RCG48334, isoform CRA_e (LOC100911677) in Rattus norvegicus

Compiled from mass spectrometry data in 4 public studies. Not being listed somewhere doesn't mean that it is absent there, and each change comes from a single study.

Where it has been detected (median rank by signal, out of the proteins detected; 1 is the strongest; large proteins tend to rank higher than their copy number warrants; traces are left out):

R28 cells — #290 of 4200 (1 study)
neurointermediate lobe of pituitary — #1200 of 7800 (1 study)
cardiomyocytes — #1100 of 5500 (1 study)
oligodendrocyte precursor cells — #1200 of 3400 (1 study)